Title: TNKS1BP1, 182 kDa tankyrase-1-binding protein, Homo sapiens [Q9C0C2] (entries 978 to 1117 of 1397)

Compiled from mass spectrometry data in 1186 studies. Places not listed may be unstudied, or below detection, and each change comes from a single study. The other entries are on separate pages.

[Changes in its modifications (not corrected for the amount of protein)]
- S1138 phosphorylation (Q9C0C2): 10% serum (10 min) vs untreated [human ML-1 cells]: 1.5x higher (n=4)
- S1138 phosphorylation (Q9C0C2): vvDD-IL2 vaccinia virus infection vs mock [human PANC-1 pancreatic carcinoma cells]: 1.4x lower (n=4)
- S1138 phosphorylation (Q9C0C2): USP7 inhibitor (2 h) vs untreated [human retinal pigment epithelial cells]: 1.5x higher (n=3)
- S1138 phosphorylation (Q9C0C2): USP7 inhibitor (4 h) vs untreated [human retinal pigment epithelial cells]: 1.5x higher (n=2)
- S1138 phosphorylation (Q9C0C2): okadaic acid vs untreated [human retinal pigment epithelial cells]: 1.5x higher (n=3)
- S1138 phosphorylation (Q9C0C2): 4 days vs 0 min of differentiation [human pluripotent stem cells differentiating into cerebral organoids]: 1.4x lower (n=4)
- S1138 phosphorylation (Q9C0C2): 8 days vs 0 min of differentiation [human pluripotent stem cells differentiating into cerebral organoids]: 1.6x lower (n=4)
- S1138 phosphorylation (Q9C0C2): LB-100 (4 µM, 12 h) vs untreated [human SW-480 colorectal adenocarcinoma cells]: 2.1x higher (n=4)
- S1138 phosphorylation (Q9C0C2): MRTX1257 (24 h) vs DMSO [human SW837 colorectal cancer cells]: 1.5x lower (n=4)
- S1141 phosphorylation (Q9C0C2): differentiated adipocytes (solvent) vs preadipocytes [differentiated human SGBS adipocytes at day 12 vs human SGBS preadipocytes]: quantified only in preadipocytes (n=4)
- S1158 phosphorylation (Q9C0C2): 10% serum (10 min) vs untreated [human BT-474 cells]: 1.5x lower (n=4)
- S1158 phosphorylation (Q9C0C2): 10% serum (10 min) vs untreated [human cardiac myocytes (HCM) in culture]: 1.7x lower (n=4)
- S1158 phosphorylation (Q9C0C2): 10% serum (10 min) vs untreated [human DLD-1 cells]: 1.6x lower (n=4)
- S1158 phosphorylation (Q9C0C2): osimertinib-resistant AZR4 vs sensitive parental, both treated with 50 nM osimertinib for 1 h [human H1975 lung adenocarcinoma cells]: 1.7x higher (n=3)
- S1158 phosphorylation (Q9C0C2): 10% serum (10 min) vs untreated [human ML-1 cells]: 2x lower (n=4)
- S1158 phosphorylation (Q9C0C2): USP7 inhibitor (4 h) vs untreated [human retinal pigment epithelial cells]: 1.4x higher (n=2)
- S1158 phosphorylation (Q9C0C2): okadaic acid vs untreated [human retinal pigment epithelial cells]: 2.1x higher (n=3)
- S1158 phosphorylation (Q9C0C2): DYRK1A(WT)-SFB overexpression vs parental [human RPE-1 retinal pigment epithelial cells]: 1.6x higher (n=4)
- S1158 phosphorylation (Q9C0C2): kinase-dead DYRK1A(K188R)-SFB vs wild-type DYRK1A-SFB overexpression [human RPE-1 retinal pigment epithelial cells]: 1.7x lower (n=4)
- S1158 phosphorylation (Q9C0C2): 2 µM rosiglitazone vs solvent control [differentiated human SGBS adipocytes at day 12]: quantified only in rosiglitazone (n=4)
- S1181 phosphorylation (Q9C0C2): 10% serum (10 min) vs untreated [human HaCaT cells]: 23x lower (n=4)
- S1248 phosphorylation (Q9C0C2): 10% serum (10 min) vs untreated [human cardiac myocytes (HCM) in culture]: 17x lower (n=4)
- S1248 phosphorylation (Q9C0C2): monkeypox virus infection (24 h) vs mock [human foreskin fibroblast HFF-1 cells]: quantified only in MPXV 24 h (n=5)
- S1248 phosphorylation (Q9C0C2): vvDD-IL2 vaccinia virus infection vs mock [human PANC-1 pancreatic carcinoma cells]: 3.8x higher (n=4)
- S1253 phosphorylation (Q9C0C2): okadaic acid vs untreated [human retinal pigment epithelial cells]: 2.5x higher (n=3)
- S1261 phosphorylation (Q9C0C2): okadaic acid vs untreated [human retinal pigment epithelial cells]: 2.5x higher (n=3)
- S1297 phosphorylation (Q9C0C2): hypoxia and glucose deprivation vs normoxia and glucose-replete [human 5637 bladder cancer cells]: 2.4x lower (n=3)
- S1297 phosphorylation (Q9C0C2): 30 min anti-IgM stimulation vs unstimulated, both with DMSO solvent [human BL-2 Burkitt lymphoma cells]: 2x higher (n=2)
- S1297 phosphorylation (Q9C0C2): Salmonella infection (30 min) vs uninfected [human HCT116 cells]: 3.5x higher (n=3)
- S1297 phosphorylation (Q9C0C2): Salmonella infection (2 h) vs uninfected [human HCT116 cells]: 3.1x higher (n=3)
- S1297 phosphorylation (Q9C0C2): monkeypox virus infection (12 h) vs mock [human foreskin fibroblast HFF-1 cells]: 1.6x higher (n=5)
- S1297 phosphorylation (Q9C0C2): monkeypox virus infection (24 h) vs mock [human foreskin fibroblast HFF-1 cells]: 1.9x higher (n=5)
- S1297 phosphorylation (Q9C0C2): vvDD-IL2 vaccinia virus infection vs mock [human PANC-1 pancreatic carcinoma cells]: 1.4x higher (n=4)
- S1297 phosphorylation (Q9C0C2): okadaic acid vs untreated [human retinal pigment epithelial cells]: 1.8x higher (n=3)
- S1297 phosphorylation (Q9C0C2): DYRK1A(WT)-SFB overexpression vs parental [human RPE-1 retinal pigment epithelial cells]: 1.5x lower (n=4)
- S1297 phosphorylation (Q9C0C2): kinase-dead DYRK1A(K188R)-SFB vs wild-type DYRK1A-SFB overexpression [human RPE-1 retinal pigment epithelial cells]: 1.6x higher (n=4)
- S1297 phosphorylation (Q9C0C2): LB-100 (4 µM, 12 h) vs untreated [human SW-480 colorectal adenocarcinoma cells]: 2.5x higher (n=4)
- S1297 and/or S1301 phosphorylation (Q9C0C2): 2 µM rosiglitazone vs solvent control [differentiated human SGBS adipocytes at day 12]: 1.9x higher (n=4)
- S1297 and/or S1301 phosphorylation (Q9C0C2): differentiated adipocytes (solvent) vs preadipocytes [differentiated human SGBS adipocytes at day 12 vs human SGBS preadipocytes]: 1.9x lower (n=4)
- S1301 phosphorylation (Q9C0C2): 10% serum (10 min) vs untreated [human cardiac myocytes (HCM) in culture]: 2.8x higher (n=4)
- S1301 phosphorylation (Q9C0C2): 10% serum (10 min) vs untreated [human DLD-1 cells]: 1.6x higher (n=4)
- S1301 phosphorylation (Q9C0C2): 10% serum (10 min) vs untreated [human ML-1 cells]: 1.8x higher (n=4)
- S1328 phosphorylation (Q9C0C2): 10% serum (10 min) vs untreated [human cardiac myocytes (HCM) in culture]: 4.1x lower (n=4)
- S1328 phosphorylation (Q9C0C2): 10% serum (10 min) vs untreated [human HaCaT cells]: 8.9x higher (n=4)
- S1328 phosphorylation (Q9C0C2): monkeypox virus infection (24 h) vs mock [human foreskin fibroblast HFF-1 cells]: quantified only in MPXV 24 h (n=5)
- S1331 phosphorylation (Q9C0C2): 10% serum (10 min) vs untreated [human DLD-1 cells]: 6.1x lower (n=4)
- S1383 phosphorylation (Q9C0C2): RICTOR shRNA vs scrambled shRNA, both not irradiated [human ACHN kidney cancer cells with RICTOR shRNA vs human ACHN kidney cancer cells with scrambled shRNA]: 1.9x lower (n=4)
- S1383 phosphorylation (Q9C0C2): cisplatin for 24 h vs untreated, V5 control cells [human OVCAR5 ovarian cancer cells]: 2.3x higher (n=4)
- S1383 phosphorylation (Q9C0C2): cisplatin for 24 h vs untreated, V5-CT45 cells [human OVCAR5 ovarian cancer cells]: 3.5x higher (n=4)
- S1385 phosphorylation (Q9C0C2): 10% serum (10 min) vs untreated [human BT-474 cells]: 1.6x higher (n=4)
- S1385 phosphorylation (Q9C0C2): 10% serum (10 min) vs untreated [human cardiac myocytes (HCM) in culture]: 2.9x higher (n=4)
- S1385 phosphorylation (Q9C0C2): VEGFA (15 min) vs untreated [human coronary artery endothelial cells in culture]: 2.4x higher (n=4)
- S1385 phosphorylation (Q9C0C2): 10% serum (10 min) vs untreated [human DLD-1 cells]: 2.4x higher (n=4)
- S1385 phosphorylation (Q9C0C2): 10% serum (10 min) vs untreated [human HaCaT cells]: 2.1x higher (n=4)
- S1385 phosphorylation (Q9C0C2): FGF4 (1 h) vs untreated [human MCF-7 breast cancer cells]: 2.5x higher (n=3)
- S1385 phosphorylation (Q9C0C2): cisplatin for 24 h vs untreated, V5 control cells [human OVCAR5 ovarian cancer cells]: 2.1x higher (n=4)
- S1385 phosphorylation (Q9C0C2): cisplatin for 24 h vs untreated, V5-CT45 cells [human OVCAR5 ovarian cancer cells]: 3.3x higher (n=4)
- S1385 phosphorylation (Q9C0C2): GLP-1 (100 nM) vs buffer with 10 mM glucose [human pancreatic islets from an organ donor]: 2x lower (n=4)
- S1385 phosphorylation (Q9C0C2): okadaic acid vs untreated [human retinal pigment epithelial cells]: 1.5x lower (n=3)
- S1385 phosphorylation (Q9C0C2): DYRK1B-SFB overexpression (doxycycline, 36 h) vs DYRK1B control line [human RPE1 epithelial cells]: 1.9x higher (n=2)
- S1385 phosphorylation (Q9C0C2): kinase-dead DYRK1A(K188R)-SFB vs wild-type DYRK1A-SFB overexpression [human RPE-1 retinal pigment epithelial cells]: 2.2x lower (n=4)
- S1385 phosphorylation (Q9C0C2): 2 µM rosiglitazone vs solvent control [differentiated human SGBS adipocytes at day 12]: 1.9x higher (n=4)
- S1385 phosphorylation (Q9C0C2): differentiated adipocytes (solvent) vs preadipocytes [differentiated human SGBS adipocytes at day 12 vs human SGBS preadipocytes]: 4.1x lower (n=4)
- S1385 phosphorylation (Q9C0C2): LB-100 (4 µM, 12 h) vs untreated [human SW-480 colorectal adenocarcinoma cells]: 1.8x higher (n=4)
- S1385 phosphorylation (Q9C0C2): hypoxia and glucose deprivation vs normoxia and glucose-replete [human T24 bladder cancer cells]: 2.5x lower (n=3)
- S14 phosphorylation (Q9C0C2): HBSS starvation (1 h) vs fed DMEM [human A549 cells]: 1.8x lower (n=6)
- S14 phosphorylation (Q9C0C2): 10% serum (10 min) vs untreated [human HaCaT cells]: 1.7x lower (n=4)
- S1405 phosphorylation (Q9C0C2): 2 µM rosiglitazone vs solvent control [differentiated human SGBS adipocytes at day 12]: 2.3x higher (n=4)
- S1405 phosphorylation (Q9C0C2): differentiated adipocytes (solvent) vs preadipocytes [differentiated human SGBS adipocytes at day 12 vs human SGBS preadipocytes]: 4.8x higher (n=4)
- S1418 and/or S1439 phosphorylation (Q9C0C2): differentiated adipocytes (solvent) vs preadipocytes [differentiated human SGBS adipocytes at day 12 vs human SGBS preadipocytes]: 6.7x higher (n=4)
- S1452 phosphorylation (Q9C0C2): 10% serum (10 min) vs untreated [human DLD-1 cells]: 2.2x lower (n=4)
- S1452 phosphorylation (Q9C0C2): 10% serum (10 min) vs untreated [human HaCaT cells]: 1.7x lower (n=4)
- S1452 phosphorylation (Q9C0C2): 10% serum (10 min) vs untreated [human ML-1 cells]: 2.2x lower (n=4)
- S1473 phosphorylation (Q9C0C2): Salmonella infection (2 h) vs uninfected [human HCT116 cells]: 2x higher (n=3)
- S1473 phosphorylation (Q9C0C2): Salmonella infection for 2 h vs 30 min [human HCT116 cells]: 1.6x higher (n=3)
- S1473 phosphorylation (Q9C0C2): 2 µM rosiglitazone vs solvent control [differentiated human SGBS adipocytes at day 12]: 5.4x higher (n=4)
- S1473 phosphorylation (Q9C0C2): differentiated adipocytes (solvent) vs preadipocytes [differentiated human SGBS adipocytes at day 12 vs human SGBS preadipocytes]: 2.8x lower (n=4)
- S1476 phosphorylation (Q9C0C2): cisplatin for 24 h vs untreated, V5-CT45 cells [human OVCAR5 ovarian cancer cells]: 2.1x higher (n=4)
- S1476 phosphorylation (Q9C0C2): 2 µM rosiglitazone vs solvent control [differentiated human SGBS adipocytes at day 12]: 9.9x higher (n=4)
- S1476 phosphorylation (Q9C0C2): differentiated adipocytes (solvent) vs preadipocytes [differentiated human SGBS adipocytes at day 12 vs human SGBS preadipocytes]: 6.5x lower (n=4)
- S1533 phosphorylation (Q9C0C2): CT45 siRNA vs control siRNA, untreated [human 59M ovarian cancer cells]: 2x lower (n=4)
- S1533 phosphorylation (Q9C0C2): brigatinib (2.5 µM, 24 h) vs untreated [human OVCAR-8 ovarian cancer cells]: 1.8x lower (n=3)
- S1533 phosphorylation (Q9C0C2): DYRK1B-SFB overexpression (doxycycline, 36 h) vs DYRK1B control line [human RPE1 epithelial cells]: 1.8x lower (n=2)
- S1533 phosphorylation (Q9C0C2): DYRK1A(WT)-SFB overexpression vs parental [human RPE-1 retinal pigment epithelial cells]: 1.6x higher (n=4)
- S1533 phosphorylation (Q9C0C2): kinase-dead DYRK1A(K188R)-SFB vs wild-type DYRK1A-SFB overexpression [human RPE-1 retinal pigment epithelial cells]: 1.6x lower (n=4)
- S1541 phosphorylation (Q9C0C2): 10% serum (10 min) vs untreated [human ML-1 cells]: 27x lower (n=4)
- S1545 phosphorylation (Q9C0C2): CT45 siRNA vs control siRNA, untreated [human 59M ovarian cancer cells]: 2x lower (n=4)
- S1545 phosphorylation (Q9C0C2): VEGFA (5 min) vs untreated [human coronary artery endothelial cells in culture]: 3.1x higher (n=4)
- S1545 phosphorylation (Q9C0C2): VEGFA (15 min) vs untreated [human coronary artery endothelial cells in culture]: 4.7x higher (n=4)
- S1545 phosphorylation (Q9C0C2): 1 day vs 0 min of differentiation [human pluripotent stem cells differentiating into cerebral organoids]: 1.5x higher (n=4)
- S1545 phosphorylation (Q9C0C2): 4 days vs 0 min of differentiation [human pluripotent stem cells differentiating into cerebral organoids]: 2.8x higher (n=4)
- S1545 phosphorylation (Q9C0C2): 8 days vs 0 min of differentiation [human pluripotent stem cells differentiating into cerebral organoids]: 2.4x higher (n=4)
- S1545 phosphorylation (Q9C0C2): LB-100 (4 µM, 12 h) vs untreated [human SW-480 colorectal adenocarcinoma cells]: 3.6x higher (n=4)
- S1545 phosphorylation (Q9C0C2): 10 µM L41 (72 h) vs untreated [human U251 glioblastoma cells]: 1.6x lower (n=4)
- S1552 phosphorylation (Q9C0C2): 10% serum (10 min) vs untreated [human HaCaT cells]: 80x lower (n=4)
- S1552 phosphorylation (Q9C0C2): okadaic acid vs untreated [human retinal pigment epithelial cells]: 1.6x lower (n=3)
- S1552 and/or S1554 phosphorylation (Q9C0C2): 2 µM rosiglitazone vs solvent control [differentiated human SGBS adipocytes at day 12]: 3.3x higher (n=4)
- S1554 phosphorylation (Q9C0C2): osimertinib-resistant AZR4 vs sensitive parental, both treated with 50 nM osimertinib for 1 h [human H1975 lung adenocarcinoma cells]: 1.6x higher (n=3)
- S1554 phosphorylation (Q9C0C2): Salmonella infection for 2 h vs 30 min [human HCT116 cells]: 1.5x lower (n=3)
- S1554 phosphorylation (Q9C0C2): cisplatin for 24 h vs untreated, V5 control cells [human OVCAR5 ovarian cancer cells]: 2.1x lower (n=4)
- S1554 phosphorylation (Q9C0C2): okadaic acid vs untreated [human retinal pigment epithelial cells]: 1.6x lower (n=3)
- S1554 phosphorylation (Q9C0C2): DYRK1A(WT)-SFB overexpression vs parental [human RPE-1 retinal pigment epithelial cells]: 1.7x higher (n=4)
- S1554 phosphorylation (Q9C0C2): kinase-dead DYRK1A(K188R)-SFB vs wild-type DYRK1A-SFB overexpression [human RPE-1 retinal pigment epithelial cells]: 2x lower (n=4)
- S1602 phosphorylation (Q9C0C2): 10% serum (10 min) vs untreated [human BT-474 cells]: 1.8x lower (n=4)
- S1602 phosphorylation (Q9C0C2): 10% serum (10 min) vs untreated [human cardiac myocytes (HCM) in culture]: 3.3x lower (n=4)
- S1602 phosphorylation (Q9C0C2): 10% serum (10 min) vs untreated [human HaCaT cells]: 5.6x lower (n=4)
- S1620 phosphorylation (Q9C0C2): HBSS starvation (1 h) vs fed DMEM [human A549 cells]: 1.6x higher (n=6)
- S1620 phosphorylation (Q9C0C2): cisplatin for 24 h vs untreated, V5 control cells [human OVCAR5 ovarian cancer cells]: 2.8x higher (n=4)
- S1620 phosphorylation (Q9C0C2): cisplatin for 24 h vs untreated, V5-CT45 cells [human OVCAR5 ovarian cancer cells]: 3.5x higher (n=4)
- S1620 phosphorylation (Q9C0C2): okadaic acid vs untreated [human retinal pigment epithelial cells]: 1.3x lower (n=3)
- S1620 phosphorylation (Q9C0C2): DYRK1A(WT)-SFB overexpression vs parental [human RPE-1 retinal pigment epithelial cells]: 1.5x higher (n=4)
- S1620 phosphorylation (Q9C0C2): kinase-dead DYRK1A(K188R)-SFB vs wild-type DYRK1A-SFB overexpression [human RPE-1 retinal pigment epithelial cells]: 1.5x lower (n=4)
- S1620 phosphorylation (Q9C0C2): MRTX1257 (24 h) vs DMSO [human SW837 colorectal cancer cells]: 1.3x higher (n=4)
- S1621 phosphorylation (Q9C0C2): cisplatin for 24 h vs untreated, V5 control cells [human OVCAR5 ovarian cancer cells]: 2.8x higher (n=4)
- S1621 phosphorylation (Q9C0C2): cisplatin for 24 h vs untreated, V5-CT45 cells [human OVCAR5 ovarian cancer cells]: 3.6x higher (n=4)
- S1621 phosphorylation (Q9C0C2): okadaic acid vs untreated [human retinal pigment epithelial cells]: 1.3x lower (n=3)
- S1621 phosphorylation (Q9C0C2): DYRK1A(WT)-SFB overexpression vs parental [human RPE-1 retinal pigment epithelial cells]: 1.4x higher (n=4)
- S1621 phosphorylation (Q9C0C2): kinase-dead DYRK1A(K188R)-SFB vs wild-type DYRK1A-SFB overexpression [human RPE-1 retinal pigment epithelial cells]: 1.6x lower (n=4)
- S1621 phosphorylation (Q9C0C2): MRTX1257 (72 h) vs DMSO [human SW837 colorectal cancer cells]: 1.7x higher (n=4)
- S1652 phosphorylation (Q9C0C2): hypoxia and glucose deprivation vs normoxia and glucose-replete [human 5637 bladder cancer cells]: 2.5x lower (n=3)
- S1652 phosphorylation (Q9C0C2): 30 min anti-IgM stimulation vs unstimulated, both with DMSO solvent [human BL-2 Burkitt lymphoma cells]: 1.6x lower (n=2)
- S1652 phosphorylation (Q9C0C2): 10% serum (10 min) vs untreated [human cardiac myocytes (HCM) in culture]: 1.6x lower (n=4)
- S1652 phosphorylation (Q9C0C2): Salmonella infection (30 min) vs uninfected [human HCT116 cells]: 2.4x lower (n=3)
- S1652 phosphorylation (Q9C0C2): Salmonella infection (2 h) vs uninfected [human HCT116 cells]: 2.4x lower (n=3)
- S1652 phosphorylation (Q9C0C2): MRTX1257 (24 h) vs DMSO [human MIA PaCa-2 pancreatic cancer cells]: 1.6x lower (n=4)
- S1652 phosphorylation (Q9C0C2): cisplatin for 24 h vs untreated, V5 control cells [human OVCAR5 ovarian cancer cells]: 2x lower (n=4)
- S1652 phosphorylation (Q9C0C2): vvDD-IL2 vaccinia virus infection vs mock [human PANC-1 pancreatic carcinoma cells]: 1.8x lower (n=4)
- S1652 phosphorylation (Q9C0C2): okadaic acid vs untreated [human retinal pigment epithelial cells]: 2.8x higher (n=3)
- S1652 phosphorylation (Q9C0C2): DYRK1A(WT)-SFB overexpression vs parental [human RPE-1 retinal pigment epithelial cells]: 1.5x lower (n=4)
- S1652 phosphorylation (Q9C0C2): kinase-dead DYRK1A(K188R)-SFB vs wild-type DYRK1A-SFB overexpression [human RPE-1 retinal pigment epithelial cells]: 1.8x higher (n=4)
- S1652 phosphorylation (Q9C0C2): 10 µM ALGERNON (72 h) vs untreated [human U251 glioblastoma cells]: 1.6x higher (n=4)
- S1652 phosphorylation (Q9C0C2): ionizing irradiation vs untreated, urea lysis [human U2OS osteosarcoma cells]: 4.5x lower (n=3)
- S1654 phosphorylation (Q9C0C2): vvDD-IL2 vaccinia virus infection vs mock [human PANC-1 pancreatic carcinoma cells]: 2.1x lower (n=4)
- S1666 phosphorylation (Q9C0C2): SARS-CoV-2 infection (24 h) vs mock [human A549-ACE2 cells]: 1.9x higher (n=3)
- S1666 phosphorylation (Q9C0C2): RICTOR shRNA vs scrambled shRNA, both not irradiated [human ACHN kidney cancer cells with RICTOR shRNA vs human ACHN kidney cancer cells with scrambled shRNA]: 1.9x lower (n=4)
- S1666 phosphorylation (Q9C0C2): 30 min anti-IgM stimulation vs unstimulated, both with DMSO solvent [human BL-2 Burkitt lymphoma cells]: 1.4x higher (n=2)
- S1666 phosphorylation (Q9C0C2): MRTX1257 (24 h) vs DMSO [human NCI-H358 lung cancer cells]: 1.4x lower (n=4)
- S1666 phosphorylation (Q9C0C2): MRTX1257 (72 h) vs DMSO [human NCI-H358 lung cancer cells]: 1.4x lower (n=4)
- S1666 phosphorylation (Q9C0C2): monkeypox virus infection (24 h) vs mock [human foreskin fibroblast HFF-1 cells]: 1.7x higher (n=5)
- S1666 phosphorylation (Q9C0C2): activation for 6 h vs unstimulated [human Jurkat T cells]: 1.6x lower (n=3)